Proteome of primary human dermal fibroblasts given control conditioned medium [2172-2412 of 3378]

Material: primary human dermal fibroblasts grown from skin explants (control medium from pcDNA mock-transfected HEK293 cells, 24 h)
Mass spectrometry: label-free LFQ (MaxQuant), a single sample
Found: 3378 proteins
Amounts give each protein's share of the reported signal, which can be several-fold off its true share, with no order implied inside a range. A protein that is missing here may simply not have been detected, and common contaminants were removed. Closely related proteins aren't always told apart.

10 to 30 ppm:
gene,name
AAK1,AP2-associated protein kinase 1
ABR,Active breakpoint cluster region-related protein
ACOX3,Peroxisomal acyl-coenzyme A oxidase 3
ACSL1,Long-chain-fatty-acid--CoA ligase 1
ADISSP,Adipose-secreted signaling protein
ADPRS,ADP-ribosylhydrolase ARH3
AKT1S1,Proline-rich AKT1 substrate 1
ALDH6A1,"Methylmalonate-semialdehyde/malonate-semialdehyde dehydrogenase [acylating], mitochondrial"
ANKRD17,Ankyrin repeat domain-containing protein 17
ANTXR1,Anthrax toxin receptor 1
APOBEC3C,DNA dC->dU-editing enzyme APOBEC-3C
APPL1,DCC-interacting protein 13-alpha
ARFGEF1,Brefeldin A-inhibited guanine nucleotide-exchange protein 1
ARHGEF10,Rho guanine nucleotide exchange factor 10
ARHGEF7,Rho guanine nucleotide exchange factor 7
ARIH1,E3 ubiquitin-protein ligase ARIH1
ARL2,ADP-ribosylation factor-like protein 2
ATP2C1,Calcium-transporting ATPase type 2C member 1
ATP5MF,"ATP synthase F(0) complex subunit f, mitochondrial"
ATXN10,Ataxin-10
BABAM2,BRISC and BRCA1-A complex member 2
BCKDHA,"2-oxoisovalerate dehydrogenase subunit alpha, mitochondrial"
C12orf57,Protein C10
CAMK2G,Calcium/calmodulin-dependent protein kinase type II subunit gamma
CAV2,Caveolin-2
CD276,CD276 antigen
CDK4,Cyclin-dependent kinase 4
CHD4,Chromodomain-helicase-DNA-binding protein 4
CHMP3,Charged multivesicular body protein 3
CHP1,Calcineurin B homologous protein 1
CIAO1,Probable cytosolic iron-sulfur protein assembly protein CIAO1
CISD1,CDGSH iron-sulfur domain-containing protein 1
CLUH,Clustered mitochondria protein homolog
COASY,Bifunctional coenzyme A synthase
COMMD1,COMM domain-containing protein 1
COMMD3,COMM domain-containing protein 3
COMMD5,COMM domain-containing protein 5
COMMD6,COMM domain-containing protein 6
COX17,Cytochrome c oxidase copper chaperone
CRELD2,Protein disulfide isomerase CRELD2
CRKL,Crk-like protein
CTBP2,C-terminal-binding protein 2
CTDP1,RNA polymerase II subunit A C-terminal domain phosphatase
CUL4A,Cullin-4A
DAD1,Dolichyl-diphosphooligosaccharide--protein glycosyltransferase subunit DAD1
DAP3,Small ribosomal subunit protein mS29
DECR2,"Peroxisomal 2,4-dienoyl-CoA reductase [(3E)-enoyl-CoA-producing]"
DEGS1,Sphingolipid delta(4)-desaturase DES1
DERA,Deoxyribose-phosphate aldolase
DGKA,Diacylglycerol kinase alpha
DHCR24,Delta(24)-sterol reductase
DNAJB1,DnaJ homolog subfamily B member 1
DNMBP,Dynamin-binding protein
DNPH1,5-hydroxymethyl-dUMP N-hydrolase
DOCK5,Dedicator of cytokinesis protein 5
ECHDC1,Ethylmalonyl-CoA decarboxylase
EFL1,Elongation factor-like GTPase 1
EIF4G3,Eukaryotic translation initiation factor 4 gamma 3
ELAC2,Zinc phosphodiesterase ELAC protein 2
ELMO2,Engulfment and cell motility protein 2
ENDOD1,Endonuclease domain-containing 1 protein
EPN1,Epsin-1
EPS15,Epidermal growth factor receptor substrate 15
EPS8,Epidermal growth factor receptor kinase substrate 8
ERAP2,Endoplasmic reticulum aminopeptidase 2
ERBIN,Erbin
ETFDH,"Electron transfer flavoprotein-ubiquinone oxidoreductase, mitochondrial"
FAHD2A/FAHD2B,"Oxaloacetate tautomerase FAHD2A, mitochondrial"
FAM98B,Protein FAM98B
FNTA,Protein farnesyltransferase/geranylgeranyltransferase type-1 subunit alpha
FTO,Alpha-ketoglutarate-dependent dioxygenase FTO
FUCA2,Plasma alpha-L-fucosidase
FXR2,RNA-binding protein FXR2
FYCO1,FYVE and coiled-coil domain-containing protein 1
GALNT5,Polypeptide N-acetylgalactosaminyltransferase 5
GAMT,Guanidinoacetate N-methyltransferase
GATD1,Glutamine amidotransferase-like class 1 domain-containing protein 1
GBP2,Guanylate-binding protein 2
GCDH,"Glutaryl-CoA dehydrogenase, mitochondrial"
GIT2,ARF GTPase-activating protein GIT2
GM2A,Ganglioside GM2 activator
GNA13,Guanine nucleotide-binding protein subunit alpha-13
GNAQ,Guanine nucleotide-binding protein G(q) subunit alpha
GNL1,Guanine nucleotide-binding protein-like 1
GOLIM4,Golgi integral membrane protein 4
GRSF1,G-rich sequence factor 1
GSDME,Gasdermin-E
GYG1,Glycogenin-1
H1-0,Histone H1.0
H2AZ2/H2AZ1,Histone H2A.V
HAT1,Histone acetyltransferase type B catalytic subunit
HDAC7,Histone deacetylase 7
HDDC2,5'-deoxynucleotidase HDDC2
HNRNPLL,Heterogeneous nuclear ribonucleoprotein L-like
HNRNPUL2,Heterogeneous nuclear ribonucleoprotein U-like protein 2
HP1BP3,Heterochromatin protein 1-binding protein 3
HS1BP3,HCLS1-binding protein 3
IFIT2,Interferon-induced protein with tetratricopeptide repeats 2
IFIT5,Interferon-induced protein with tetratricopeptide repeats 5
IFT25,Intraflagellar transport protein 25 homolog
IKBKG,NF-kappa-B essential modulator
JAK1,Tyrosine-protein kinase JAK1
KCTD12,BTB/POZ domain-containing protein KCTD12
KDSR,3-ketodihydrosphingosine reductase
LAMA4,Laminin subunit alpha-4
LBR,Delta(14)-sterol reductase LBR
LHPP,Phospholysine phosphohistidine inorganic pyrophosphate phosphatase
LIMCH1,LIM and calponin homology domains-containing protein 1
LMAN2L,VIP36-like protein
LRRC32,Transforming growth factor beta activator LRRC32
LSM3,U6 snRNA-associated Sm-like protein LSm3
LSM6,U6 snRNA-associated Sm-like protein LSm6
M0QYT0,RRM domain-containing protein
MAGOHB/MAGOH,Protein mago nashi homolog 2
MAN1B1,"Endoplasmic reticulum mannosyl-oligosaccharide 1,2-alpha-mannosidase"
MAP4K5,Mitogen-activated protein kinase kinase kinase kinase 5
ME2,"NAD-dependent malic enzyme, mitochondrial"
MEMO1,Protein MEMO1
MESD,LRP chaperone MESD
METTL26,Methyltransferase-like 26
MFF,Mitochondrial fission factor
MFGE8,Lactadherin
MINPP1,Multiple inositol polyphosphate phosphatase 1
MIX23,Protein MIX23
MMUT,"Methylmalonyl-CoA mutase, mitochondrial"
MRI1,Methylthioribose-1-phosphate isomerase
MRPL22,Large ribosomal subunit protein uL22m
MRPL24,Large ribosomal subunit protein uL24m
MRPL3,Large ribosomal subunit protein uL3m
MRPL4,Large ribosomal subunit protein uL4m
MRPL44,Large ribosomal subunit protein mL44
MRPL50,Large ribosomal subunit protein mL50
MRPS7,Small ribosomal subunit protein uS7m
MSH2,DNA mismatch repair protein Msh2
MT-ATP8,ATP synthase F(0) complex subunit 8
MXRA7,Matrix-remodeling-associated protein 7
NAGLU,Alpha-N-acetylglucosaminidase
NAXD,ATP-dependent (S)-NAD(P)H-hydrate dehydratase
NCDN,Neurochondrin
NFIC/NFIA,Nuclear factor 1 C-type
NIPSNAP2,Protein NipSnap homolog 2
NPEPL1,Probable aminopeptidase NPEPL1
NT5DC2,5'-nucleotidase domain-containing protein 2
NUDCD2,NudC domain-containing protein 2
NUDT2,Bis(5'-nucleosyl)-tetraphosphatase [asymmetrical]
NUP214,Nuclear pore complex protein Nup214
OGFR,Opioid growth factor receptor
PBXIP1,Pre-B-cell leukemia transcription factor-interacting protein 1
PHLDB1,Pleckstrin homology-like domain family B member 1
PI4KA,Phosphatidylinositol 4-kinase alpha
PIGK,GPI-anchor transamidase
PIN4,Peptidyl-prolyl cis-trans isomerase NIMA-interacting 4
PLCB3,"1-phosphatidylinositol 4,5-bisphosphate phosphodiesterase beta-3"
PLEKHO2,Pleckstrin homology domain-containing family O member 2
PLPBP,Pyridoxal phosphate homeostasis protein
POLR2B,DNA-directed RNA polymerase II subunit RPB2
PPA2,"Inorganic pyrophosphatase 2, mitochondrial"
PPCS,Phosphopantothenate--cysteine ligase
PPIL1,Peptidyl-prolyl cis-trans isomerase-like 1
PRPSAP2,Phosphoribosyl pyrophosphate synthase-associated protein 2
PTPN12,Tyrosine-protein phosphatase non-receptor type 12
PYM1,Partner of Y14 and mago
RAB8B,Ras-related protein Rab-8B
RABAC1,Prenylated Rab acceptor protein 1
RAF1,RAF proto-oncogene serine/threonine-protein kinase
RER1,Protein RER1
RHOT2,Mitochondrial Rho GTPase 2
RIMOC1,RAB7A-interacting MON1-CCZ1 complex subunit 1
RMDN3,Regulator of microtubule dynamics protein 3
RNF13,E3 ubiquitin-protein ligase RNF13
RP2,Protein XRP2
RPA2,Replication protein A 32 kDa subunit
RPL36A,Large ribosomal subunit protein eL42
RPS6KA3,Ribosomal protein S6 kinase alpha-3
RWDD1,RWD domain-containing protein 1
SBF1,Myotubularin-related protein 5
SCAMP2,Secretory carrier-associated membrane protein 2
SCAMP3,Secretory carrier-associated membrane protein 3
SCFD2,Sec1 family domain-containing protein 2
SEL1L,Protein sel-1 homolog 1
SEPTIN10,Septin-10
SF3A3,Splicing factor 3A subunit 3
SIAE,Sialate O-acetylesterase
SIRPA,Tyrosine-protein phosphatase non-receptor type substrate 1
SLC25A20,Mitochondrial carnitine/acylcarnitine carrier protein
SLC27A4,Long-chain fatty acid transport protein 4
SLC7A1,High affinity cationic amino acid transporter 1
SNRPA1,U2 small nuclear ribonucleoprotein A'
SNX17,Sorting nexin-17
SNX8,Sorting nexin-8
SPC24,Kinetochore protein Spc24
SPG21,Maspardin
SRC,Proto-oncogene tyrosine-protein kinase Src
SRR,Serine racemase
SRSF11,Serine/arginine-rich splicing factor 11
STAM2,Signal transducing adapter molecule 2
STX18,Syntaxin-18
STXBP5,Syntaxin-binding protein 5
SYNJ2,Synaptojanin-2
TAP1,Antigen peptide transporter 1
TBCC,Tubulin-specific chaperone C
TBK1,Serine/threonine-protein kinase TBK1
TCERG1,Transcription elongation regulator 1
THRAP3,Thyroid hormone receptor-associated protein 3
TIMM8A,Mitochondrial import inner membrane translocase subunit Tim8 A
TMBIM6,Bax inhibitor 1
TMED1,Transmembrane emp24 domain-containing protein 1
TMED3,Transmembrane emp24 domain-containing protein 3
TMEM123,Porimin
TMEM205,Transmembrane protein 205
TNPO2,Transportin-2
TOMM34,Mitochondrial import receptor subunit TOM34
TOMM6,Mitochondrial import receptor subunit TOM6 homolog
TPMT,Thiopurine S-methyltransferase
TRAM1,Translocating chain-associated membrane protein 1
TRIR,Telomerase RNA component interacting RNase
TRPV2,Transient receptor potential cation channel subfamily V member 2
TTYH3,Protein tweety homolog 3
TXNRD2,"Thioredoxin reductase 2, mitochondrial"
UBE2O,(E3-independent) E2 ubiquitin-conjugating enzyme
UBE3C,Ubiquitin-protein ligase E3C
UBLCP1,Ubiquitin-like domain-containing CTD phosphatase 1
UCHL5,Ubiquitin carboxyl-terminal hydrolase isozyme L5
VAMP5,Vesicle-associated membrane protein 5
VAMP7,Vesicle-associated membrane protein 7
VPS11,Vacuolar protein sorting-associated protein 11 homolog
VPS13C,Intermembrane lipid transfer protein VPS13C
WASHC3,WASH complex subunit 3
WBP2,WW domain-binding protein 2
WFS1,Wolframin
ZFPL1,Zinc finger protein-like 1
ZNF207,BUB3-interacting and GLEBS motif-containing protein ZNF207
ZW10,Centromere/kinetochore protein zw10 homolog

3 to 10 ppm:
symbol,protein_name
DDRGK1,DDRGK domain-containing protein 1
DR1,Protein Dr1
MACROD1,ADP-ribose glycohydrolase MACROD1
MPI,Mannose-6-phosphate isomerase
MRPS22,Small ribosomal subunit protein mS22
PPP1R2/PPP1R2B,Protein phosphatase inhibitor 2
SLC44A1,Choline transporter-like protein 1
VPS37A,Vacuolar protein sorting-associated protein 37A